## Sus scrofa PPFIBP2 PPFIA binding protein 2 [A0A286ZLV6]

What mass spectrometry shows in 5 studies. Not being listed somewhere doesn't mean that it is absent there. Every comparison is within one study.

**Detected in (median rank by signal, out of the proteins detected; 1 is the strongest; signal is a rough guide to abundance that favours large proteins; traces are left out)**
- liver [no. 1300 of 5600 (1 study)]
- endometrium [no. 1400 of 5100 (1 study)]
- stomach fundus [no. 1100 of 2400 (1 study)]
- pancreatic ductal organoids [no. 2200 of 8300 (1 study)]
- pancreas [no. 4100 of 6900 (1 study)]

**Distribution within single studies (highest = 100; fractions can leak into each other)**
- distal colon 100, proximal colon 76, jejunum 56